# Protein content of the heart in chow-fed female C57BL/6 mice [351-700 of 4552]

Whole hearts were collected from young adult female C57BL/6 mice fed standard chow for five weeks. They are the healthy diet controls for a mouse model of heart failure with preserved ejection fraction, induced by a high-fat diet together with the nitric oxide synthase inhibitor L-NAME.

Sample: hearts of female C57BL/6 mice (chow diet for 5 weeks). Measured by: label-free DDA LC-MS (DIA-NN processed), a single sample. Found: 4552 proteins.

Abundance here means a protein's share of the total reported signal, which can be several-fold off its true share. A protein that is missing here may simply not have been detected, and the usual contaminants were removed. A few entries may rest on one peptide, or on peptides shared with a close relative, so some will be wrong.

| rank | symbol | accession | abundance (ppm) |
| --- | --- | --- | --- |
| 351 | Fam162a | Q9D6U8 | 120 |
| 352 | Ndufb4 | Q9CQC7 | 120 |
| 353 | Cisd1 | Q91WS0 | 120 |
| 354 | Fkbp1a | P26883 | 120 |
| 355 | Tln1 | P26039 | 120 |
| 356 | Itgb1 | P09055 | 120 |
| 357 | Opa1 | P58281 | 120 |
| 358 | Serpinc1 | P32261 | 120 |
| 359 | Mccc2 | Q3ULD5 | 120 |
| 360 | Ces1c | P23953 | 110 |
| 361 | Dpysl2 | O08553 | 110 |
| 362 | H1-2 | P15864 | 110 |
| 363 | Cox6a2 | P43023 | 110 |
| 364 | Cox7a2 | P48771 | 110 |
| 365 | Acad9 | Q8JZN5 | 110 |
| 366 | Slc25a12 | Q8BH59 | 110 |
| 367 | Ppa2 | Q91VM9 | 110 |
| 368 | Fkbp3 | Q62446 | 110 |
| 369 | Mccc1 | Q99MR8 | 110 |
| 370 | Sorbs2 | Q3UTJ2 | 110 |
| 371 | Myh11/Myh10/Myh6 | O08638 | 100 |
| 372 | Tpm4 | Q6IRU2 | 100 |
| 373 | Apoa2 | P09813 | 100 |
| 374 | Ndufb2 | Q9CPU2 | 100 |
| 375 | Jph2 | Q9ET78 | 100 |
| 376 | Mpc2 | Q9D023 | 100 |
| 377 | Bcat2 | O35855 | 100 |
| 378 | Plin3 | Q9DBG5 | 100 |
| 379 | Serpina1d | Q00897 | 100 |
| 380 | Ahsg | P29699 | 100 |
| 381 | Rdx/Ezr/Msn | P26043 | 100 |
| 382 | Kng1 | O08677 | 100 |
| 383 | Hspg2 | Q05793 | 100 |
| 384 | C3 | P01027 | 99 |
| 385 | Bdh1 | Q80XN0 | 99 |
| 386 | Gstm2 | P15626 | 98 |
| 387 | H1-0 | P10922 | 97 |
| 388 | Pgm5 | Q8BZF8 | 96 |
| 389 | Ywhaz | P63101 | 96 |
| 390 | Eef1d | P57776 | 95 |
| 391 | Grpel1 | Q99LP6 | 94 |
| 392 | Cltc | Q68FD5 | 94 |
| 393 | Slc4a1 | P04919 | 93 |
| 394 | Pgls | Q9CQ60 | 93 |
| 395 | Mmut | P16332 | 92 |
| 396 | Cbr1 | P48758 | 92 |
| 397 | Tpt1 | P63028 | 91 |
| 398 | Abcb6 | Q9DC29 | 91 |
| 399 | Slc25a20 | Q9Z2Z6 | 90 |
| 400 | Aifm1 | Q9Z0X1 | 90 |
| 401 | Sorbs1 | Q62417 | 89 |
| 402 | Eif5a | P63242 | 89 |
| 403 | Letm1 | Q9Z2I0 | 88 |
| 404 | Ak4 | Q9WUR9 | 88 |
| 405 | Atp5mg | Q9CPQ8 | 88 |
| 406 | Gstm4/Gstm5/Gstm2/… | Q8R5I6 | 88 |
| 407 | Mpc1 | P63030 | 86 |
| 408 | Slmap | Q3URD3 | 85 |
| 409 | Fga | E9PV24 | 85 |
| 410 | Dnm1l | Q8K1M6 | 84 |
| 411 | Anxa2 | P07356 | 84 |
| 412 | Dctn2 | Q99KJ8 | 83 |
| 413 | Ethe1 | Q9DCM0 | 83 |
| 414 | Serpinb6 | Q60854 | 82 |
| 415 | Ppp1r12b | Q8BG95 | 82 |
| 416 | H1-4/H1-3/H1-2/… | P43274 | 82 |
| 417 | Rpl31 | P62900 | 82 |
| 418 | Hspb7 | P35385 | 81 |
| 419 | Apoo | Q9DCZ4 | 81 |
| 420 | Smyd1 | P97443 | 80 |
| 421 | Pitrm1 | Q8K411 | 79 |
| 422 | Timm10 | P62073 | 79 |
| 423 | Cct8 | P42932 | 79 |
| 424 | Tuba4a | P68368 | 78 |
| 425 | Lamb1 | P02469 | 77 |
| 426 | Hmgb1 | P63158 | 77 |
| 427 | Ca1 | P13634 | 77 |
| 428 | Usp5 | P56399 | 76 |
| 429 | Phb2 | O35129 | 76 |
| 430 | Tubb6/Tubb2a/Tubb3/… | Q922F4 | 76 |
| 431 | Lypla1 | P97823 | 75 |
| 432 | Pdk2 | Q9JK42 | 75 |
| 433 | Slc25a13 | Q9QXX4 | 75 |
| 434 | Npepps | Q11011 | 75 |
| 435 | Gpd1 | P13707 | 73 |
| 436 | Nutf2 | P61971 | 72 |
| 437 | Nt5c3a | Q9D020 | 72 |
| 438 | Selenbp1 | P17563 | 71 |
| 439 | Txlnb | Q8VBT1 | 71 |
| 440 | Atp1a3/Atp1a1/Atp1a2/… | Q6PIC6 | 71 |
| 441 | Mtnd1 | P03888 | 71 |
| 442 | Arhgdia | Q99PT1 | 71 |
| 443 | Nid1 | P10493 | 70 |
| 444 | Pdlim1 | O70400 | 70 |
| 445 | Cfl2 | P45591 | 70 |
| 446 | Gc | P21614 | 70 |
| 447 | Serpina1a/Serpina1c | P07758 | 69 |
| 448 | Obscn | A2AAJ9 | 69 |
| 449 | Cfl1 | P18760 | 68 |
| 450 | Cobll1 | Q3UMF0 | 68 |
| 451 | Xirp1 | O70373 | 68 |
| 452 | Ehd4 | Q9EQP2 | 67 |
| 453 | Ptgr2 | Q8VDQ1 | 67 |
| 454 | Maob | Q8BW75 | 67 |
| 455 | Uqcr10 | Q8R1I1 | 67 |
| 456 | Lap3 | Q9CPY7 | 67 |
| 457 | Myh9 | Q8VDD5 | 67 |
| 458 | Serpina3k | P07759 | 67 |
| 459 | Pklr/Pkm | P53657 | 67 |
| 460 | Ctnna1 | P26231 | 66 |
| 461 | Tagln | P37804 | 66 |
| 462 | Fgg | Q8VCM7 | 66 |
| 463 | Tgm2 | P21981 | 66 |
| 464 | Gyg1 | Q9R062 | 65 |
| 465 | Ctsb | P10605 | 65 |
| 466 | Fdx1 | P46656 | 64 |
| 467 | Kpnb1 | P70168 | 64 |
| 468 | Tfam | P40630 | 63 |
| 469 | Atp5mj | P56379 | 63 |
| 470 | Tubb1/Tubb6/Tubb4a/… | A2AQ07 | 63 |
| 471 | Bcl2l13 | P59017 | 62 |
| 472 | Ube2l3 | P68037 | 62 |
| 473 | Eci3/Eci2 | Q78JN3 | 62 |
| 474 | Hspb8 | Q9JK92 | 62 |
| 475 | Pacsin2 | Q9WVE8 | 61 |
| 476 | Ncl | P09405 | 61 |
| 477 | Ppa1 | Q9D819 | 60 |
| 478 | Eef1b | O70251 | 60 |
| 479 | Clip1 | Q922J3 | 60 |
| 480 | Lmnb1 | P14733 | 59 |
| 481 | Blvrb | Q923D2 | 59 |
| 482 | Mpi | Q924M7 | 59 |
| 483 | Trdn | E9Q9K5 | 59 |
| 484 | Sptb | P15508 | 59 |
| 485 | Bphl | Q8R164 | 58 |
| 486 | Clic4 | Q9QYB1 | 58 |
| 487 | Npm1 | Q61937 | 57 |
| 488 | Palmd | Q9JHU2 | 57 |
| 489 | Aldh5a1 | Q8BWF0 | 57 |
| 490 | Jup | Q02257 | 57 |
| 491 | Naxe | Q8K4Z3 | 56 |
| 492 | Cox17 | P56394 | 56 |
| 493 | Gcdh | Q60759 | 55 |
| 494 | Prdx4 | O08807 | 55 |
| 495 | Acsl6 | Q91WC3 | 55 |
| 496 | Ndufb1 | P0DN34 | 54 |
| 497 | Hsd17b8 | P50171 | 54 |
| 498 | Mdp1 | Q9D967 | 54 |
| 499 | Taldo1 | Q93092 | 54 |
| 500 | Ociad1 | Q9CRD0 | 54 |
| 501 | Gfm1 | Q8K0D5 | 54 |
| 502 | Cav1 | P49817 | 54 |
| 503 | Cyb5a | P56395 | 54 |
| 504 | Ndufa3 | Q9CQ91 | 54 |
| 505 | Anxa3 | O35639 | 53 |
| 506 | Sgca | P82350 | 53 |
| 507 | Gstm3/Gstm2/Gstm6/… | P19639 | 52 |
| 508 | Timm44 | O35857 | 52 |
| 509 | Eea1 | Q8BL66 | 52 |
| 510 | Crip1 | P63254 | 51 |
| 511 | Afg3l2 | Q8JZQ2 | 51 |
| 512 | Rab11b/Rab11a | P46638 | 51 |
| 513 | Plpbp | Q9Z2Y8 | 51 |
| 514 | Synpo | Q8CC35 | 50 |
| 515 | Apool | Q78IK4 | 50 |
| 516 | Suox | Q8R086 | 50 |
| 517 | Acadsb | Q9DBL1 | 50 |
| 518 | Abhd11 | Q8K4F5 | 49 |
| 519 | Hspa4 | Q61316 | 49 |
| 520 | Dcn | P28654 | 49 |
| 521 | Tagln2 | Q9WVA4 | 48 |
| 522 | Nit2 | Q9JHW2 | 48 |
| 523 | Art3 | Q8R2G4 | 48 |
| 524 | Adh5 | P28474 | 48 |
| 525 | Hk1 | P17710 | 48 |
| 526 | Grhpr | Q91Z53 | 47 |
| 527 | Psme1 | P97371 | 47 |
| 528 | Glod4 | Q9CPV4 | 47 |
| 529 | Cavin4 | A2AMM0 | 47 |
| 530 | Rab7a | P51150 | 47 |
| 531 | Bckdha | P50136 | 47 |
| 532 | Ftl1 | P29391 | 47 |
| 533 | Dstn | Q9R0P5 | 46 |
| 534 | Fgb | Q8K0E8 | 46 |
| 535 | Mrpl12 | Q9DB15 | 46 |
| 536 | Ptges2 | Q8BWM0 | 46 |
| 537 | Anp32a | O35381 | 46 |
| 538 | Myl12b/Myl9 | Q3THE2 | 45 |
| 539 | Hmgcl | P38060 | 45 |
| 540 | Mtnd4 | P03911 | 45 |
| 541 | Samm50 | Q8BGH2 | 45 |
| 542 | Coq7 | P97478 | 45 |
| 543 | Ube2v1/Ube2v2 | Q9CZY3 | 45 |
| 544 | Ehd1 | Q9WVK4 | 44 |
| 545 | Ktn1 | Q61595 | 44 |
| 546 | Uchl4/Uchl3 | P58321 | 44 |
| 547 | Bcam | Q9R069 | 43 |
| 548 | Cct2 | P80314 | 43 |
| 549 | Fahd1 | Q8R0F8 | 43 |
| 550 | Apobec2 | Q9WV35 | 43 |
| 551 | Hnrnpa3 | Q8BG05 | 43 |
| 552 | Qdpr | Q8BVI4 | 42 |
| 553 | Prkar1a | Q9DBC7 | 42 |
| 554 | Acad8 | Q9D7B6 | 42 |
| 555 | Mrrf | Q9D6S7 | 42 |
| 556 | Tmod1 | P49813 | 42 |
| 557 | Glrx5 | Q80Y14 | 41 |
| 558 | Rtn4ip1 | Q924D0 | 41 |
| 559 | Gstp1 | P19157 | 41 |
| 560 | Eef1g | Q9D8N0 | 41 |
| 561 | Auh | Q9JLZ3 | 41 |
| 562 | Calu | O35887 | 41 |
| 563 | Timm9 | Q9WV98 | 41 |
| 564 | Me3 | Q8BMF3 | 41 |
| 565 | Vapb | Q9QY76 | 40 |
| 566 | Atic | Q9CWJ9 | 40 |
| 567 | Gja1 | P23242 | 40 |
| 568 | Bpgm | P15327 | 40 |
| 569 | Tcap | O70548 | 40 |
| 570 | Timm8a1 | Q9WVA2 | 40 |
| 571 | Cp | Q61147 | 40 |
| 572 | Cmbl | Q8R1G2 | 40 |
| 573 | Tomm5 | B1AXP6 | 39 |
| 574 | Pmpca | Q9DC61 | 39 |
| 575 | Ighm | P01872 | 38 |
| 576 | Cacna2d1 | O08532 | 38 |
| 577 | Pcmt1 | P23506 | 38 |
| 578 | Rps19 | Q9CZX8 | 38 |
| 579 | Mtnd5 | P03921 | 38 |
| 580 | Kyat3 | Q71RI9 | 38 |
| 581 | Nceh1 | Q8BLF1 | 38 |
| 582 | Tmsb10/Tmsb4x | Q6ZWY8 | 37 |
| 583 | Hk2 | O08528 | 37 |
| 584 | Akr7a2 | Q8CG76 | 37 |
| 585 | Nfu1 | Q9QZ23 | 37 |
| 586 | Taco1 | Q8K0Z7 | 37 |
| 587 | Ces1d | Q8VCT4 | 37 |
| 588 | Ywhab/Ywhaz/Ywhaq | Q9CQV8 | 37 |
| 589 | Serpina3m/Serpina3k | Q03734 | 36 |
| 590 | St13 | Q99L47 | 36 |
| 591 | Atp5f1e | P56382 | 36 |
| 592 | Pcp4l1 | Q6W8Q3 | 36 |
| 593 | Pacsin3 | Q99JB8 | 36 |
| 594 | Gstz1 | Q9WVL0 | 36 |
| 595 | Ipo5 | Q8BKC5 | 36 |
| 596 | S100a11 | P50543 | 35 |
| 597 | Bola3 | Q8CEI1 | 35 |
| 598 | Hnrnpab | Q99020 | 35 |
| 599 | Actg2 | P63268 | 35 |
| 600 | Rmdn1 | Q9DCV4 | 35 |
| 601 | Mlip | Q5FW52 | 35 |
| 602 | Fxn | O35943 | 34 |
| 603 | Dnaja3 | Q99M87 | 34 |
| 604 | Rps27a | P62983 | 34 |
| 605 | Apoe | P08226 | 34 |
| 606 | Eif4h | Q9WUK2 | 34 |
| 607 | Mug1 | P28665 | 34 |
| 608 | Skp1 | Q9WTX5 | 34 |
| 609 | Ank1 | Q02357 | 34 |
| 610 | Txnl1 | Q8CDN6 | 34 |
| 611 | Serbp1 | Q9CY58 | 34 |
| 612 | Apoh | Q01339 | 34 |
| 613 | Gpc1 | Q9QZF2 | 33 |
| 614 | Plg | P20918 | 33 |
| 615 | Gsn | P13020 | 33 |
| 616 | Echdc3 | Q9D7J9 | 33 |
| 617 | Itga7 | Q61738 | 33 |
| 618 | Mcee | Q9D1I5 | 33 |
| 619 | Uba1y/Uba1 | P31254 | 33 |
| 620 | Gdi1/Gdi2 | P50396 | 33 |
| 621 | Slc8a1 | P70414 | 33 |
| 622 | Dsg2 | O55111 | 33 |
| 623 | Gbe1 | Q9D6Y9 | 33 |
| 624 | Lama2 | Q60675 | 33 |
| 625 | Acp1 | Q9D358 | 33 |
| 626 | Ablim1 | Q8K4G5 | 32 |
| 627 | Psmc3 | O88685 | 32 |
| 628 | Clu | Q06890 | 32 |
| 629 | Gpx1 | P11352 | 32 |
| 630 | Nqo1 | Q64669 | 32 |
| 631 | Fam136a | Q9CR98 | 32 |
| 632 | Txn2 | P97493 | 32 |
| 633 | Rps21 | Q9CQR2 | 31 |
| 634 | Pdia6 | Q922R8 | 31 |
| 635 | Cox7b | P56393 | 31 |
| 636 | Cmpk1 | Q9DBP5 | 31 |
| 637 | Pc | Q05920 | 31 |
| 638 | Elob | P62869 | 31 |
| 639 | Lmod2 | Q3UHZ5 | 30 |
| 640 | Esd | Q9R0P3 | 30 |
| 641 | Dhrs11 | Q3U0B3 | 30 |
| 642 | Rsu1 | Q01730 | 30 |
| 643 | Fus | P56959 | 29 |
| 644 | Pmpcb | Q9CXT8 | 29 |
| 645 | Lpl | P11152 | 29 |
| 646 | Mtco1 | P00397 | 29 |
| 647 | Ptpn11 | P35235 | 29 |
| 648 | Isoc2a | P85094 | 29 |
| 649 | Asph | Q8BSY0 | 29 |
| 650 | Sgcg | P82348 | 29 |
| 651 | Naxd | Q9CZ42 | 29 |
| 652 | Fblim1 | Q71FD7 | 29 |
| 653 | Coq6 | Q8R1S0 | 29 |
| 654 | Cox6a1 | P43024 | 29 |
| 655 | Gdi2 | Q61598 | 29 |
| 656 | Isca2 | Q9DCB8 | 29 |
| 657 | Lzic | Q8K3C3 | 29 |
| 658 | H3c2/H3-5/H3c1/… | P84228 | 29 |
| 659 | S100a6 | P14069 | 29 |
| 660 | Plec | Q9QXS1 | 29 |
| 661 | Gpd1l | Q3ULJ0 | 28 |
| 662 | Sirt5 | Q8K2C6 | 28 |
| 663 | Comt | O88587 | 28 |
| 664 | Lta4h | P24527 | 28 |
| 665 | Phpt1 | Q9DAK9 | 28 |
| 666 | Cct3 | P80318 | 28 |
| 667 | Ndufaf4 | Q9D1H6 | 28 |
| 668 | Perm1 | Q149B8 | 28 |
| 669 | Adhfe1 | Q8R0N6 | 28 |
| 670 | Rps12 | P63323 | 28 |
| 671 | Dnaja2 | Q9QYJ0 | 28 |
| 672 | Ptms | Q9D0J8 | 27 |
| 673 | Pcbp1 | P60335 | 27 |
| 674 | Dnpep | Q9Z2W0 | 27 |
| 675 | Mix23 | Q8R3Q6 | 27 |
| 676 | Ahcy | P50247 | 27 |
| 677 | Acaa1a/Acaa1b | Q921H8 | 27 |
| 678 | Nol3 | Q9D1X0 | 27 |
| 679 | Eif3j1/Eif3j2 | Q3UGC7 | 27 |
| 680 | Mlycd | Q99J39 | 27 |
| 681 | Cttn | Q60598 | 27 |
| 682 | Hnrnpu | Q8VEK3 | 27 |
| 683 | Acot5/Acot1/Acot4/… | Q6Q2Z6 | 27 |
| 684 | Glrx3 | Q9CQM9 | 26 |
| 685 | Psmc1 | P62192 | 26 |
| 686 | Tpd52l2 | Q9CYZ2 | 26 |
| 687 | Akr1b8 | P45377 | 26 |
| 688 | Actn4/Actn2 | P57780 | 26 |
| 689 | Igkc | P01837 | 25 |
| 690 | Ctnna2/Ctnna1 | Q61301 | 25 |
| 691 | Nqo2 | Q9JI75 | 25 |
| 692 | H2bu2/H2bc3/H2bc7/… | Q9D2U9 | 25 |
| 693 | Gstm5 | P48774 | 25 |
| 694 | Eif4g1 | Q6NZJ6 | 25 |
| 695 | Fxyd1 | Q9Z239 | 25 |
| 696 | Hagh | Q99KB8 | 25 |
| 697 | Otub1 | Q7TQI3 | 25 |
| 698 | Psma5 | Q9Z2U1 | 25 |
| 699 | Hnrnpd | Q60668 | 25 |
| 700 | Sh3bgr | Q9WUZ7 | 25 |